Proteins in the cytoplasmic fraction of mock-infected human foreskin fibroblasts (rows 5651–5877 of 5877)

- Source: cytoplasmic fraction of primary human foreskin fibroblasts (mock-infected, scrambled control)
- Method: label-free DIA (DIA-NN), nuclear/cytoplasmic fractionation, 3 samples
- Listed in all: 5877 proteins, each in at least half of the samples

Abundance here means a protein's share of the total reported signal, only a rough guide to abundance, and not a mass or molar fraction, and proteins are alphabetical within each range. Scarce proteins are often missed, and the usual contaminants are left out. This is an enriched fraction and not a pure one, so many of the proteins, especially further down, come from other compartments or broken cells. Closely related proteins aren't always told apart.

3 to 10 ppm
- ABAT
- ACTR8
- AKR1B10
- AMACR
- ANKS1A
- AP5B1
- APBB1IP
- APBB2
- ARHGAP6
- ARL14EP
- ARL15
- ATAD2
- ATF2
- AZI2
- BBS7
- BECN1
- BHLHE40
- BOD1
- BRD9
- BTN2A1
- C9orf78
- CAAP1
- CASP2
- CCDC117
- CDK13
- CDKN2A
- CEP131
- CEP192
- CHSY1
- CLEC16A
- CNNM3
- COBLL1
- CPSF4
- CRIP2
- CRTC2
- CYBA
- DCAF13
- DCLK2
- DDX28
- DDX55
- DGKQ
- DHX32
- DIAPH3
- DNAJC25
- DNASE1L1
- DNTTIP2
- DTNA
- EDRF1
- FBXW5
- FEM1B
- FEZ2
- FGGY
- FIG4
- FOXO3
- FYN
- GATAD2B
- GCA
- GEMIN6
- GLT8D2
- GLYR1
- GORAB
- HERPUD1
- HLTF
- HMGN2
- IFRD1
- IREB2
- KCNAB2
- KIF23
- KLF10
- KPTN
- LIMD2
- LMBR1
- LRRC32
- MAP3K6
- MAPK8IP3
- MBOAT2
- MED12
- MED16
- MED23
- MTCL2
- MTIF3
- NCAPD3
- NDOR1
- NDUFA3
- NOC4L
- NPAT
- NUP42
- ORC3
- P3H2
- PCDH18
- PCIF1
- PCLAF
- PEDS1
- PEX1
- PIAS1
- PIGN
- PIK3CB
- PIKFYVE
- PJA2
- PLCB4
- PLPP6
- POLR2J/POLR2J2/POLR2J3
- PPP1R37
- PRPF18
- PRR14
- PSEN2
- RALBP1
- RAPGEF1
- RCOR3
- RNASEL
- RNF167
- RRP15
- RSF1
- S100A8
- SCYL3
- SH3BP5L
- SLC26A6
- SLC2A10
- SLU7
- SMARCAD1
- SMARCD2
- SMG5
- SNRNP27
- SPG7
- SPOP
- STAG1
- STEAP2
- SUN1
- TARBP1
- TBP
- TCEAL4
- THOC6
- TMA16
- TMEM87B
- TOMM7
- TRAF5
- TRIM13
- TTC8
- TULP3
- UBE3B
- UHRF2
- UNC5B
- USP16
- UST
- UTP14A
- VLDLR
- WASHC2C
- WDR20
- WDR59
- WRN
- XYLT2
- ZCCHC3
- ZGPAT
- ZHX2
- ZNF330
- ZNF382

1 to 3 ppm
- ADAM33
- ALKBH8
- AP4B1
- ARL6IP6
- BSCL2
- CCDC66
- CDCP1
- CHAF1B
- CLEC3B
- CNST
- CORO1A
- CPEB2
- DMAP1
- DROSHA
- DSE
- DTWD1
- ENPP2
- EPHA4
- FBXO38
- GPRIN1
- HMCES
- HPDL
- IFFO1
- INTS9
- IRAG1
- ITM2C
- KIAA1217
- LDLRAP1
- LENG1
- LRRC14
- MASTL
- MCFD2
- MED18
- MICU3
- MLKL
- MRPL42
- N4BP1
- NBEA
- NME4
- NUDT16L1
- PDE1C
- PHF2
- POU2F1
- PRC1
- PRR12
- RAB27B
- RB1CC1
- REPIN1
- RHOJ
- RIN3
- RNF121
- SLC26A2
- SLC39A7
- SLC8B1
- SMC1B
- SNX24
- SP3
- TCTN3
- TMEM201
- TNRC6A
- TONSL
- TTC17
- TUBGCP5
- UBXN8
- USP3
- WWTR1
- ZNF384
- ZNF787

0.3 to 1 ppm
- CCDC8
- CHTF18
- PRIM1